## APS2 (ATP sulfurylase 2), Arabidopsis thaliana

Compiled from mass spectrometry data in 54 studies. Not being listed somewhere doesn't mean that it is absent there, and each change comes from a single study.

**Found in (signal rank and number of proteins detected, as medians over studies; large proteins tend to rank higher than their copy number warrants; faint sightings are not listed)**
- seedling (Arabidopsis thaliana with Actinacidiphila bryophytorum) — no. 610 of 2400 (1 study)
- seedling (Arabidopsis thaliana with Actinacidiphila cocklensis) — no. 620 of 2400 (1 study)
- leaf — no. 860 of 2700 (12 studies, middle half 540 to 1400)
- seedling — no. 1100 of 3900 (18 studies, middle half 850 to 1300)
- cell suspension culture — no. 1300 of 4800 (1 study)
- shoot — no. 1300 of 4400 (5 studies, 680 to 3000)
- leaf epidermis (Arabidopsis thaliana with Fusarium graminearum) — no. 1200 of 3600 (1 study)
- leaf epidermis — no. 1300 of 3700 (1 study)
- seed — no. 1900 of 7800 (1 study)
- root — no. 1900 of 6600 (5 studies, 1200 to 3500)
- rosette — no. 1500 of 3100 (4 studies, 1100 to 2000)
- whole plant — no. 2000 of 4800 (4 studies, 1100 to 2500)
- cultured cells — no. 2100 of 5100 (2 studies, 990 to 3200)
- mature pollen — no. 2000 of 3700 (1 study)

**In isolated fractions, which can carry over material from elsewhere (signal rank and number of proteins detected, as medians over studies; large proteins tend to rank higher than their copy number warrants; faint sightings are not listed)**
- leaf, soluble fraction — no. 280 of 2000 (2 studies, 5 to 560)
- cell suspension culture, soluble fraction — no. 840 of 6000 (1 study)
- hypocotyl, cytosol — no. 830 of 2900 (1 study)

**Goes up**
- apoplastic cell wall-associated proteins extracted with CaCl2 from rosettes of Arabidopsis thaliana accession Col-0 | cold acclimation vs non-acclimated | 2.1× (n=4)
- whole seedlings of Arabidopsis thaliana Col-0 grown 3 days in the dark | 72 h white light vs 0 h (etiolated) | 2.1× (n=3)
- whole seedlings of Arabidopsis thaliana Col-0 grown 3 days in the dark | 96 h white light vs 0 h (etiolated) | 2.8× (n=3)
- 3-day-old Arabidopsis thaliana seedlings | bpg2-2 mutant vs wild type | 2.4× (n=3)
- 3-day-old Arabidopsis thaliana seedlings | heterozygous uS10c deletion vs wild type | 2.1× (n=3)
- 3-day-old Arabidopsis thaliana seedlings | bpg2 mutant with heterozygous uS10c deletion vs wild type | 2.1× (n=3)
- Arabidopsis thaliana cell suspension cultures | light-grown vs dark-grown | 1.7× (n=4)

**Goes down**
- seeds of Arabidopsis thaliana accession Col-0 | imbibed (48 h) vs freshly harvested seeds, polysomal fraction | 5.9× (n=3)
- Arabidopsis thaliana plants | carbon starvation vs control with carbon, in atg5 knockout | 1.9× (n=4)
- Arabidopsis thaliana plants | carbon starvation vs control with carbon, in atg7 knockout | 2× (n=4)
- Arabidopsis thaliana plants | carbon starvation vs control with carbon, in atg8 nine-gene mutant | 1.9× (n=4)

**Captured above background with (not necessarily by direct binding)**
- anti-GFP pull-downs from three-week-old Arabidopsis thaliana plants | SWP73A-YFP pull-down vs YFP-only control | 2.3× (n=6)
- anti-GFP pull-downs from three-week-old Arabidopsis thaliana plants | SWP73B-YFP pull-down vs YFP-only control | 2.9× (n=6)